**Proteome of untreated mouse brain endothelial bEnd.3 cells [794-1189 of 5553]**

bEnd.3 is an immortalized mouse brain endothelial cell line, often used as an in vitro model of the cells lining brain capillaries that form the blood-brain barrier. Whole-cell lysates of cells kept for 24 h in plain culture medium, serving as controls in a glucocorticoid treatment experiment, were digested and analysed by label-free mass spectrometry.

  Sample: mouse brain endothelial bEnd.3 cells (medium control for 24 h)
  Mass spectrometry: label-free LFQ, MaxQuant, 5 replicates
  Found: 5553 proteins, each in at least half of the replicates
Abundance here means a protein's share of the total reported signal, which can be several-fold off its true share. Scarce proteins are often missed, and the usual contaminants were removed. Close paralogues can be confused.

794. Napa (Alpha-soluble NSF attachment protein); 270 ppm
795. Srsf2 (Serine/arginine-rich splicing factor 2); 270 ppm
796. Hprt1 (Hypoxanthine-guanine phosphoribosyltransferase); 270 ppm
797. Cox6c (Cytochrome c oxidase subunit 6C); 270 ppm
798. Bclaf1 (Bcl-2-associated transcription factor 1); 270 ppm
799. Naa15 (N-alpha-acetyltransferase 15, NatA auxiliary subunit); 270 ppm
800. Nutf2 (Nuclear transport factor 2); 260 ppm
801. Ubap2l (Ubiquitin-associated protein 2-like); 260 ppm
802. Cnn2 (Calponin-2); 260 ppm
803. Prrc2c (Protein PRRC2C); 260 ppm
804. Tomm70 (Mitochondrial import receptor subunit TOM70); 260 ppm
805. Nampt (Nicotinamide phosphoribosyltransferase); 260 ppm
806. Ipo4 (Importin-4); 260 ppm
807. Rab10 (Ras-related protein Rab-10); 260 ppm
808. Hmox1 (Heme oxygenase 1); 260 ppm
809. Cd34 (Hematopoietic progenitor cell antigen CD34); 260 ppm
810. Parp1 (Poly [ADP-ribose] polymerase 1); 260 ppm
811. Bub3 (Mitotic checkpoint protein BUB3); 260 ppm
812. Tnks1bp1 (182 kDa tankyrase-1-binding protein); 260 ppm
813. Sh3bgrl (Adapter Sh3bgrl); 260 ppm
814. Nup93 (Nuclear pore complex protein Nup93); 260 ppm
815. Snrnp70 (U1 small nuclear ribonucleoprotein 70 kDa); 260 ppm
816. Stab1 (Stabilin-1); 260 ppm
817. Gsr (Glutathione reductase, mitochondrial); 260 ppm
818. Arl6ip5 (PRA1 family protein 3); 260 ppm
819. Lims1 (LIM and senescent cell antigen-like-containing domain protein 1); 260 ppm
820. Tmpo (Lamina-associated polypeptide 2, isoforms alpha/zeta); 260 ppm
821. Dync1i2 (Cytoplasmic dynein 1 intermediate chain 2); 260 ppm
822. Sec23b (Protein transport protein Sec23B); 260 ppm
823. Ssrp1 (FACT complex subunit SSRP1); 260 ppm
824. Smc1a (Structural maintenance of chromosomes protein 1A); 250 ppm
825. Supt16h (FACT complex subunit SPT16); 250 ppm
826. Arhgef2 (Rho guanine nucleotide exchange factor 2); 250 ppm
827. Nova2 (RNA-binding protein Nova-2); 250 ppm
828. Dbn1 (Drebrin); 250 ppm
829. Btf3 (Transcription factor BTF3); 250 ppm
830. Csde1 (Cold shock domain-containing protein E1); 250 ppm
831. Nucb2 (Nucleobindin-2); 250 ppm
832. Cops3 (COP9 signalosome complex subunit 3); 250 ppm
833. Ethe1 (Persulfide dioxygenase ETHE1, mitochondrial); 250 ppm
834. Cox5a (Cytochrome c oxidase subunit 5A, mitochondrial); 250 ppm
835. Acads (Short-chain specific acyl-CoA dehydrogenase, mitochondrial); 250 ppm
836. Abcf2 (ATP-binding cassette sub-family F member 2); 250 ppm
837. Sec22b (Vesicle-trafficking protein SEC22b); 240 ppm
838. Colgalt1 (Procollagen galactosyltransferase 1); 240 ppm
839. Usp14 (Ubiquitin carboxyl-terminal hydrolase 14); 240 ppm
840. Iars2 (Isoleucine--tRNA ligase, mitochondrial); 240 ppm
841. Vps29 (Vacuolar protein sorting-associated protein 29); 240 ppm
842. Cdc5l (Cell division cycle 5-like protein); 240 ppm
843. Safb (Scaffold attachment factor B1); 240 ppm
844. Rps26 (Small ribosomal subunit protein eS26); 240 ppm
845. Vapa (Vesicle-associated membrane protein-associated protein A); 240 ppm
846. Opa1 (Dynamin-like GTPase OPA1, mitochondrial); 240 ppm
847. Cd109 (CD109 antigen); 240 ppm
848. Pitrm1 (Presequence protease, mitochondrial); 240 ppm
849. Eloc (Elongin-C); 240 ppm
850. Eif3g (Eukaryotic translation initiation factor 3 subunit G); 240 ppm
851. Edc4 (Enhancer of mRNA-decapping protein 4); 240 ppm
852. Maoa (Amine oxidase [flavin-containing] A); 240 ppm
853. Ywhah (14-3-3 protein eta); 240 ppm
854. Aimp1 (Aminoacyl tRNA synthase complex-interacting multifunctional protein 1); 240 ppm
855. Sec24c (SEC24 homolog C, COPII coat complex component); 240 ppm
856. Aacs (Acetoacetyl-CoA synthetase); 240 ppm
857. Arpc5 (Actin-related protein 2/3 complex subunit 5); 240 ppm
858. Plin3 (Perilipin-3); 240 ppm
859. Psmb6 (Proteasome subunit beta type-6); 240 ppm
860. Plvap (Plasmalemma vesicle-associated protein); 240 ppm
861. Fen1 (Flap endonuclease 1); 240 ppm
862. Psap (Prosaposin); 240 ppm
863. Lman1 (Protein ERGIC-53); 240 ppm
864. H2-D1/H2-L (H-2 class I histocompatibility antigen, D-B alpha chain); 240 ppm
865. Atp6v1h (V-type proton ATPase subunit H); 240 ppm
866. Vwa5a (von Willebrand factor A domain-containing protein 5A); 240 ppm
867. Palm (Paralemmin-1); 240 ppm
868. Tbca (Tubulin-specific chaperone A); 240 ppm
869. Pdha1 (Pyruvate dehydrogenase E1 component subunit alpha, somatic form, mitochondrial); 240 ppm
870. Trap1 (Heat shock protein 75 kDa, mitochondrial); 240 ppm
871. Atxn2l (Ataxin-2-like protein); 240 ppm
872. Lamp2 (Lysosome-associated membrane glycoprotein 2); 240 ppm
873. Asah1 (Acid ceramidase); 240 ppm
874. Flii (Protein flightless-1 homolog); 230 ppm
875. Psmd8 (26S proteasome non-ATPase regulatory subunit 8); 230 ppm
876. Clip1 (CAP-Gly domain-containing linker protein 1); 230 ppm
877. Ahsa1 (Activator of 90 kDa heat shock protein ATPase homolog 1); 230 ppm
878. Git1 (ARF GTPase-activating protein GIT1); 230 ppm
879. Cnpy2 (Protein canopy homolog 2); 230 ppm
880. Cltb (Clathrin light chain B); 230 ppm
881. Ndufs1 (NADH-ubiquinone oxidoreductase 75 kDa subunit, mitochondrial); 230 ppm
882. Bst2 (Bone marrow stromal antigen 2); 230 ppm
883. Nrdc (Nardilysin); 230 ppm
884. Chchd3 (MICOS complex subunit Mic19); 230 ppm
885. Casp3 (Caspase-3); 230 ppm
886. Znf207 (BUB3-interacting and GLEBS motif-containing protein ZNF207); 230 ppm
887. Mtch2 (Mitochondrial carrier homolog 2); 230 ppm
888. Btf3l4 (Transcription factor BTF3 homolog 4); 230 ppm
889. Rbm39 (RNA-binding protein 39); 230 ppm
890. Smarcc2 (SWI/SNF complex subunit SMARCC2); 230 ppm
891. Pter (N-acetyltaurine hydrolase); 230 ppm
892. Hspa1b (Heat shock 70 kDa protein 1B); 230 ppm
893. Metap2 (Methionine aminopeptidase 2); 230 ppm
894. Nup205 (Nucleoporin 205); 230 ppm
895. Ap3d1 (AP-3 complex subunit delta-1); 230 ppm
896. Srrm2 (Serine/arginine repetitive matrix protein 2); 230 ppm
897. Mars1 (Methionine--tRNA ligase, cytoplasmic); 230 ppm
898. Eif6 (Eukaryotic translation initiation factor 6); 230 ppm
899. Eif5 (Eukaryotic translation initiation factor 5); 230 ppm
900. Ap1b1 (AP-1 complex subunit beta-1); 230 ppm
901. Gclm (Glutamate--cysteine ligase regulatory subunit); 230 ppm
902. Raly (RNA-binding protein Raly); 230 ppm
903. Mat2a (S-adenosylmethionine synthase isoform type-2); 230 ppm
904. Arf5 (ADP-ribosylation factor 5); 230 ppm
905. Crk (Adapter molecule crk); 230 ppm
906. Myo1b (Unconventional myosin-Ib); 230 ppm
907. Sec23a (Protein transport protein Sec23A); 230 ppm
908. Blvrb (Flavin reductase (NADPH)); 230 ppm
909. Adsl (Adenylosuccinate lyase); 230 ppm
910. Rpl36a (Large ribosomal subunit protein eL42); 230 ppm
911. Stoml2 (Stomatin-like protein 2, mitochondrial); 230 ppm
912. Ak3 (GTP:AMP phosphotransferase AK3, mitochondrial); 220 ppm
913. Srsf7 (Serine/arginine-rich splicing factor 7); 220 ppm
914. Ap3b1 (AP-3 complex subunit beta-1); 220 ppm
915. Sfxn3 (Sideroflexin-3); 220 ppm
916. Eif4e (Eukaryotic translation initiation factor 4E); 220 ppm
917. Ckb (Creatine kinase B-type); 220 ppm
918. Dcps (m7GpppX diphosphatase); 220 ppm
919. Usp7 (Ubiquitin carboxyl-terminal hydrolase 7); 220 ppm
920. Psat1 (Phosphoserine aminotransferase); 220 ppm
921. Cnot1 (CCR4-NOT transcription complex subunit 1); 220 ppm
922. Cstb (Cystatin-B); 220 ppm
923. Snrpn/Snrpb (Small nuclear ribonucleoprotein-associated protein N); 220 ppm
924. Aldh18a1 (Delta-1-pyrroline-5-carboxylate synthase); 220 ppm
925. Get3 (ATPase GET3); 220 ppm
926. Oxct1 (Succinyl-CoA:3-ketoacid coenzyme A transferase 1, mitochondrial); 220 ppm
927. Pafah1b1 (Platelet-activating factor acetylhydrolase IB subunit beta); 220 ppm
928. Trim25 (E3 ubiquitin/ISG15 ligase TRIM25); 220 ppm
929. Ckap5 (Cytoskeleton-associated protein 5); 220 ppm
930. Cyb5b (Cytochrome b5 type B); 220 ppm
931. Vps13c (Intermembrane lipid transfer protein VPS13C); 220 ppm
932. Ap2m1 (AP-2 complex subunit mu); 220 ppm
933. Nploc4 (Nuclear protein localization protein 4 homolog); 220 ppm
934. Nup155 (Nuclear pore complex protein Nup155); 220 ppm
935. Tmed2 (Transmembrane emp24 domain-containing protein 2); 220 ppm
936. Aimp2 (Aminoacyl tRNA synthase complex-interacting multifunctional protein 2); 220 ppm
937. Picalm (Phosphatidylinositol-binding clathrin assembly protein); 220 ppm
938. Cops5 (COP9 signalosome complex subunit 5); 220 ppm
939. Surf4 (Surfeit locus protein 4); 220 ppm
940. Arhgdib (Rho GDP-dissociation inhibitor 2); 220 ppm
941. Rbm14 (RNA-binding protein 14); 220 ppm
942. Ywhab (14-3-3 protein beta/alpha); 220 ppm
943. Cope (Coatomer subunit epsilon); 220 ppm
944. Chmp4b (Charged multivesicular body protein 4b); 220 ppm
945. Ppp3ca (Protein phosphatase 3 catalytic subunit alpha); 220 ppm
946. Cab39 (Calcium-binding protein 39); 220 ppm
947. Blvra (Biliverdin reductase A); 220 ppm
948. Ociad1 (OCIA domain-containing protein 1); 220 ppm
949. Fkbp10 (Peptidyl-prolyl cis-trans isomerase FKBP10); 220 ppm
950. Capza1 (F-actin-capping protein subunit alpha-1); 220 ppm
951. Slc25a11 (Mitochondrial 2-oxoglutarate/malate carrier protein); 220 ppm
952. Pabpc4 (Polyadenylate-binding protein); 220 ppm
953. Sh3gl1 (Endophilin-A2); 210 ppm
954. Pspc1 (Paraspeckle component 1); 210 ppm
955. Sf3a3 (Splicing factor 3A subunit 3); 210 ppm
956. Sarnp (SAP domain-containing ribonucleoprotein); 210 ppm
957. Rps24 (Small ribosomal subunit protein eS24); 210 ppm
958. Tubb2a (Tubulin beta-2A chain); 210 ppm
959. Rap1gds1 (Rap1 GTPase-GDP dissociation stimulator 1); 210 ppm
960. Hmgn5 (High mobility group nucleosome-binding domain-containing protein 5); 210 ppm
961. Actr1a (Alpha-centractin); 210 ppm
962. Ptk2 (Focal adhesion kinase 1); 210 ppm
963. Ppp1r7 (Protein phosphatase 1 regulatory subunit 7); 210 ppm
964. Memo1 (Protein MEMO1); 210 ppm
965. Ctbp2 (C-terminal-binding protein 2); 210 ppm
966. Txndc12 (Thioredoxin domain-containing protein 12); 210 ppm
967. Snrpa (U1 small nuclear ribonucleoprotein A); 210 ppm
968. Qdpr (Dihydropteridine reductase); 210 ppm
969. Ilf2 (Interleukin enhancer-binding factor 2); 210 ppm
970. Trip12 (E3 ubiquitin-protein ligase TRIP12); 210 ppm
971. Lrpap1 (Alpha-2-macroglobulin receptor-associated protein); 210 ppm
972. Mta2 (Metastasis-associated protein MTA2); 210 ppm
973. Gnas (Guanine nucleotide-binding protein G(s) subunit alpha isoforms short); 210 ppm
974. Snrpd3 (Small nuclear ribonucleoprotein Sm D3); 210 ppm
975. Srp72 (Signal recognition particle subunit SRP72); 210 ppm
976. Atp5f1d (ATP synthase F(1) complex subunit delta, mitochondrial); 210 ppm
977. Ppp2r2a (Serine/threonine-protein phosphatase 2A 55 kDa regulatory subunit B alpha isoform); 210 ppm
978. Hnrnpr (Heterogeneous nuclear ribonucleoprotein Q); 210 ppm
979. Hsd17b4 (Peroxisomal multifunctional enzyme type 2); 210 ppm
980. Dglucy (D-glutamate cyclase, mitochondrial); 210 ppm
981. Eif3h (Eukaryotic translation initiation factor 3 subunit H); 210 ppm
982. Sh3bgrl3 (SH3 domain-binding glutamic acid-rich-like protein 3); 210 ppm
983. Wnk1 (Serine/threonine-protein kinase WNK1); 210 ppm
984. Fubp3 (Far upstream element (FUSE) binding protein 3); 210 ppm
985. Atp6v1e1 (V-type proton ATPase subunit E 1); 210 ppm
986. Capns1 (Calpain small subunit 1); 210 ppm
987. F11r (Junctional adhesion molecule A); 200 ppm
988. Dusp3 (Dual specificity protein phosphatase 3); 200 ppm
989. Ddx42 (ATP-dependent RNA helicase DDX42); 200 ppm
990. Tor1aip1 (Torsin-1A-interacting protein 1); 200 ppm
991. Drg1 (Developmentally-regulated GTP-binding protein 1); 200 ppm
992. Tsn (Translin); 200 ppm
993. Sumo3 (Small ubiquitin-related modifier 3); 200 ppm
994. Erlin2 (Erlin-2); 200 ppm
995. Smc3 (Structural maintenance of chromosomes protein 3); 200 ppm
996. Prkar2b (cAMP-dependent protein kinase type II-beta regulatory subunit); 200 ppm
997. Acot7 (Cytosolic acyl coenzyme A thioester hydrolase); 200 ppm
998. Larp1 (La-related protein 1); 200 ppm
999. Son (Protein SON); 200 ppm
1000. Acaa2 (3-ketoacyl-CoA thiolase, mitochondrial); 200 ppm
1001. Eif2a (Eukaryotic translation initiation factor 2A); 200 ppm
1002. Parp3 (Protein mono-ADP-ribosyltransferase PARP3); 200 ppm
1003. Psmb3 (Proteasome subunit beta type-3); 200 ppm
1004. Grb2 (Growth factor receptor-bound protein 2); 200 ppm
1005. Man2a1 (Alpha-mannosidase 2); 200 ppm
1006. Fkbp3 (Peptidyl-prolyl cis-trans isomerase FKBP3); 200 ppm
1007. Lxn (Latexin); 200 ppm
1008. Sod2 (Superoxide dismutase [Mn], mitochondrial); 200 ppm
1009. Nars1 (Asparagine--tRNA ligase, cytoplasmic); 200 ppm
1010. Lbr (Delta(14)-sterol reductase LBR); 200 ppm
1011. Tsnax (Translin-associated protein X); 200 ppm
1012. Cul4b (Cullin-4B); 200 ppm
1013. Prkacb (cAMP-dependent protein kinase catalytic subunit beta); 200 ppm
1014. Atp5pf (ATP synthase peripheral stalk subunit F6, mitochondrial); 200 ppm
1015. Lgals9 (Galectin-9); 200 ppm
1016. Vps26a (Vacuolar protein sorting-associated protein 26A); 200 ppm
1017. Pitpnb (Phosphatidylinositol transfer protein beta isoform); 200 ppm
1018. Myo1e (Unconventional myosin-Ie); 200 ppm
1019. Csnk2a1 (Casein kinase II subunit alpha); 200 ppm
1020. Gatd3 (Glutamine amidotransferase-like class 1 domain-containing protein 3, mitochondrial); 200 ppm
1021. Ogt (UDP-N-acetylglucosamine--peptide N-acetylglucosaminyltransferase 110 kDa subunit); 200 ppm
1022. Psmd4 (26S proteasome non-ATPase regulatory subunit 4); 200 ppm
1023. Ddah2 (Putative hydrolase DDAH2); 200 ppm
1024. Atp5mg (ATP synthase F(0) complex subunit g, mitochondrial); 200 ppm
1025. Rpl30 (Large ribosomal subunit protein eL30); 200 ppm
1026. U2af1 (Splicing factor U2AF 35 kDa subunit); 200 ppm
1027. Dek (Protein DEK); 190 ppm
1028. Ccar1 (Cell division cycle and apoptosis regulator protein 1); 190 ppm
1029. Ap2a2 (AP-2 complex subunit alpha-2); 190 ppm
1030. Puf60 (Poly(U)-binding-splicing factor PUF60); 190 ppm
1031. Srp54 (Signal recognition particle subunit SRP54); 190 ppm
1032. Sec24b (SEC24 homolog B, COPII coat complex component); 190 ppm
1033. Sorbs3 (Vinexin); 190 ppm
1034. Ddah1 (N(G),N(G)-dimethylarginine dimethylaminohydrolase 1); 190 ppm
1035. Trnt1 (CCA tRNA nucleotidyltransferase 1, mitochondrial); 190 ppm
1036. Col4a2 (Collagen alpha-2(IV) chain); 190 ppm
1037. Ssr4 (Translocon-associated protein subunit delta); 190 ppm
1038. Psmd14 (26S proteasome non-ATPase regulatory subunit 14); 190 ppm
1039. Arhgap1 (Rho GTPase-activating protein 1); 190 ppm
1040. P4ha2 (Prolyl 4-hydroxylase subunit alpha-2); 190 ppm
1041. Pgm1 (Phosphoglucomutase-1); 190 ppm
1042. Alad (Delta-aminolevulinic acid dehydratase); 190 ppm
1043. Fkbp9 (Peptidyl-prolyl cis-trans isomerase FKBP9); 190 ppm
1044. Nmes1 (Normal mucosa of esophagus-specific gene 1 protein); 190 ppm
1045. Tomm34 (Mitochondrial import receptor subunit TOM34); 190 ppm
1046. Bax (Apoptosis regulator BAX); 190 ppm
1047. Gmfb (Glia maturation factor beta); 190 ppm
1048. Atp6v0d1 (V-type proton ATPase subunit d 1); 190 ppm
1049. Reep5 (Receptor expression-enhancing protein 5); 190 ppm
1050. Mov10 (Putative helicase MOV-10); 190 ppm
1051. Galk1 (Galactokinase); 190 ppm
1052. Ubqln2 (Ubiquilin-2); 190 ppm
1053. Ppp2r1b (Serine/threonine-protein phosphatase 2A 65 kDa regulatory subunit A beta isoform); 190 ppm
1054. Kpna2 (Importin subunit alpha-1); 190 ppm
1055. Capza2 (F-actin-capping protein subunit alpha-2); 190 ppm
1056. Rras (Ras-related protein R-Ras); 190 ppm
1057. Cycs (Cytochrome c, somatic); 190 ppm
1058. Dnajc13 (DnaJ heat shock protein family (Hsp40) member C13); 190 ppm
1059. Pygb (Glycogen phosphorylase, brain form); 190 ppm
1060. Hnrnpul1 (Heterogeneous nuclear ribonucleoprotein U-like protein 1); 190 ppm
1061. Parva (Alpha-parvin); 190 ppm
1062. Smchd1 (Structural maintenance of chromosomes flexible hinge domain-containing protein 1); 190 ppm
1063. Podxl (Podocalyxin); 190 ppm
1064. Ube2m (NEDD8-conjugating enzyme Ubc12); 190 ppm
1065. Eif3k (Eukaryotic translation initiation factor 3 subunit K); 190 ppm
1066. Chordc1 (Cysteine and histidine-rich domain-containing protein 1); 180 ppm
1067. Cav2 (Caveolin-2); 180 ppm
1068. Srsf9 (Serine/arginine-rich splicing factor 9); 180 ppm
1069. Cul3 (Cullin-3); 180 ppm
1070. Eif4b (Eukaryotic translation initiation factor 4B); 180 ppm
1071. Cd38 (ADP-ribosyl cyclase/cyclic ADP-ribose hydrolase 1); 180 ppm
1072. Txndc17 (Thioredoxin domain-containing protein 17); 180 ppm
1073. Baz1b (Tyrosine-protein kinase BAZ1B); 180 ppm
1074. Hp1bp3 (Heterochromatin protein 1-binding protein 3); 180 ppm
1075. Mylk (Myosin light chain kinase, smooth muscle); 180 ppm
1076. Pacsin2 (Protein kinase C and casein kinase substrate in neurons protein 2); 180 ppm
1077. Strn3 (Striatin-3); 180 ppm
1078. Prdx3 (Thioredoxin-dependent peroxide reductase, mitochondrial); 180 ppm
1079. Sec63 (Translocation protein SEC63 homolog); 180 ppm
1080. Cdh5 (Cadherin-5); 180 ppm
1081. Tmem43 (Transmembrane protein 43); 180 ppm
1082. Clint1 (Clathrin interactor 1); 180 ppm
1083. Atp6v1c1 (V-type proton ATPase subunit C 1); 180 ppm
1084. Snx6 (Sorting nexin-6); 180 ppm
1085. Acaa1a/Acaa1b (3-ketoacyl-CoA thiolase A, peroxisomal); 180 ppm
1086. Uba6 (Ubiquitin-like modifier-activating enzyme 6); 180 ppm
1087. Ivd (Isovaleryl-CoA dehydrogenase, mitochondrial); 180 ppm
1088. Smc2 (Structural maintenance of chromosomes protein 2); 180 ppm
1089. Tuba1a/Tuba3a (Tubulin alpha-1A chain); 180 ppm
1090. Sub1 (Activated RNA polymerase II transcriptional coactivator p15); 180 ppm
1091. Hectd1 (E3 ubiquitin-protein ligase HECTD1); 180 ppm
1092. Dnajb11 (DnaJ homolog subfamily B member 11); 180 ppm
1093. Dock1 (Dedicator of cytokinesis protein 1); 180 ppm
1094. Scfd1 (Sec1 family domain-containing protein 1); 180 ppm
1095. Nup98 (Nuclear pore complex protein Nup98-Nup96); 180 ppm
1096. Grpel1 (GrpE protein homolog 1, mitochondrial); 180 ppm
1097. Dpy30 (Protein dpy-30 homolog); 180 ppm
1098. Spr (Sepiapterin reductase); 180 ppm
1099. Ppfibp1 (Liprin-beta-1); 180 ppm
1100. Prpf40a (Pre-mRNA-processing factor 40 homolog A); 180 ppm
1101. Ppp1r12a (Protein phosphatase 1 regulatory subunit 12A); 180 ppm
1102. Poglut1 (Protein O-glucosyltransferase 1); 180 ppm
1103. Rflnb (Refilin-B); 180 ppm
1104. Pdxk (Pyridoxal kinase); 180 ppm
1105. Ddx46 (Probable ATP-dependent RNA helicase DDX46); 180 ppm
1106. Sorbs1 (Sorbin and SH3 domain-containing protein 1); 180 ppm
1107. Hars1 (Histidine--tRNA ligase, cytoplasmic); 180 ppm
1108. Eif4a2 (Eukaryotic initiation factor 4A-II); 180 ppm
1109. Ap1g1 (AP-1 complex subunit gamma-1); 180 ppm
1110. Itsn2 (Intersectin-2); 180 ppm
1111. Timm44 (Mitochondrial import inner membrane translocase subunit TIM44); 180 ppm
1112. Hebp1 (Heme-binding protein 1); 170 ppm
1113. Nans (N-acetylneuraminate-9-phosphate synthase); 170 ppm
1114. Nop2 (28S rRNA (cytosine-C(5))-methyltransferase); 170 ppm
1115. Uchl3/Uchl4 (Ubiquitin carboxyl-terminal hydrolase isozyme L3); 170 ppm
1116. Bzw2 (eIF5-mimic protein 1); 170 ppm
1117. Arpp19 (cAMP-regulated phosphoprotein 19); 170 ppm
1118. Ctla2a (Protein CTLA-2-alpha); 170 ppm
1119. Sec61a1 (Protein transport protein Sec61 subunit alpha isoform 1); 170 ppm
1120. Ca2 (Carbonic anhydrase 2); 170 ppm
1121. Tbcd (Tubulin-specific chaperone D); 170 ppm
1122. Srp68 (Signal recognition particle subunit SRP68); 170 ppm
1123. Oat (Ornithine aminotransferase, mitochondrial); 170 ppm
1124. Emd (Emerin); 170 ppm
1125. Ykt6 (Synaptobrevin homolog YKT6); 170 ppm
1126. Hip1r (Huntingtin-interacting protein 1-related protein); 170 ppm
1127. Gyg1 (Glycogenin-1); 170 ppm
1128. Slc25a1 (Tricarboxylate transport protein, mitochondrial); 170 ppm
1129. Fgd5 (FYVE, RhoGEF and PH domain containing 5); 170 ppm
1130. Snrpg (Small nuclear ribonucleoprotein G); 170 ppm
1131. Dnajc10 (DnaJ homolog subfamily C member 10); 170 ppm
1132. Skp1 (S-phase kinase-associated protein 1); 170 ppm
1133. Cbx5 (Chromobox protein homolog 5); 170 ppm
1134. Nup214 (Nuclear pore complex protein Nup214); 170 ppm
1135. Cnbp (CCHC-type zinc finger nucleic acid binding protein); 170 ppm
1136. Golgb1 (Golgin B1); 170 ppm
1137. Hadh (Hydroxyacyl-coenzyme A dehydrogenase, mitochondrial); 170 ppm
1138. Dnpep (Aspartyl aminopeptidase); 170 ppm
1139. Arfip1 (Arfaptin-1); 170 ppm
1140. Pycr3 (Pyrroline-5-carboxylate reductase 3); 170 ppm
1141. Gls (Glutaminase kidney isoform, mitochondrial); 170 ppm
1142. Ube2k (Ubiquitin-conjugating enzyme E2 K); 170 ppm
1143. Luc7l2 (Putative RNA-binding protein Luc7-like 2); 170 ppm
1144. Gtf2i (General transcription factor II-I); 170 ppm
1145. Rhog (Rho-related GTP-binding protein RhoG); 170 ppm
1146. Gbf1 (Golgi-specific brefeldin A-resistance guanine nucleotide exchange factor 1); 170 ppm
1147. Casp8 (Caspase-8); 170 ppm
1148. Igf2bp2 (Insulin-like growth factor 2 mRNA-binding protein 2); 170 ppm
1149. Snx1 (Sorting nexin-1); 170 ppm
1150. Aldh9a1 (4-trimethylaminobutyraldehyde dehydrogenase); 170 ppm
1151. Twf1 (Twinfilin-1); 170 ppm
1152. Mpp1 (55 kDa erythrocyte membrane protein); 170 ppm
1153. Fxr1 (RNA-binding protein FXR1); 170 ppm
1154. Birc6 (Dual E2 ubiquitin-conjugating enzyme/E3 ubiquitin-protein ligase BIRC6); 160 ppm
1155. Pdap1 (28 kDa heat- and acid-stable phosphoprotein); 160 ppm
1156. Myo18a (Unconventional myosin-XVIIIa); 160 ppm
1157. Arhgef1 (Rho guanine nucleotide exchange factor 1); 160 ppm
1158. Sec23ip (SEC23-interacting protein); 160 ppm
1159. Cdc42ep1 (Cdc42 effector protein 1); 160 ppm
1160. Ogfr (Opioid growth factor receptor); 160 ppm
1161. Pml (Protein PML); 160 ppm
1162. Atp5me (ATP synthase F(0) complex subunit e, mitochondrial); 160 ppm
1163. Dbi (Acyl-CoA-binding protein); 160 ppm
1164. Ap1m1 (AP-1 complex subunit mu-1); 160 ppm
1165. Ubqln1 (Ubiquilin-1); 160 ppm
1166. Hmbs (Porphobilinogen deaminase); 160 ppm
1167. Lmf1 (Lipase maturation factor 1); 160 ppm
1168. Tcea1 (Transcription elongation factor A protein 1); 160 ppm
1169. Zng1 (Zinc-regulated GTPase metalloprotein activator 1); 160 ppm
1170. Cops6 (COP9 signalosome complex subunit 6); 160 ppm
1171. Q91V76 (Ester hydrolase C11orf54 homolog); 160 ppm
1172. Acaca (Acetyl-CoA carboxylase 1); 160 ppm
1173. Snrpa1 (U2 small nuclear ribonucleoprotein A'); 160 ppm
1174. Ezr (Ezrin); 160 ppm
1175. Cbr1 (Carbonyl reductase [NADPH] 1); 160 ppm
1176. Arpc5l (Actin-related protein 2/3 complex subunit 5-like protein); 160 ppm
1177. Triobp (TRIO and F-actin-binding protein); 160 ppm
1178. Rtn3 (Reticulon-3); 160 ppm
1179. Ppp1r2 (Protein phosphatase inhibitor 2); 160 ppm
1180. Tfrc (Transferrin receptor protein 1); 160 ppm
1181. Yars1 (Tyrosine--tRNA ligase, cytoplasmic); 160 ppm
1182. Cdv3 (Protein CDV3); 160 ppm
1183. Gng5 (Guanine nucleotide-binding protein G(I)/G(S)/G(O) subunit gamma-5); 160 ppm
1184. Gps1 (COP9 signalosome complex subunit 1); 160 ppm
1185. Anapc1 (Anaphase-promoting complex subunit 1); 160 ppm
1186. Idh2 (Isocitrate dehydrogenase [NADP], mitochondrial); 160 ppm
1187. Hgs (Hepatocyte growth factor-regulated tyrosine kinase substrate); 160 ppm
1188. Serpinb9 (Leukocyte elastase inhibitor); 160 ppm
1189. Myg1 (MYG1 exonuclease); 160 ppm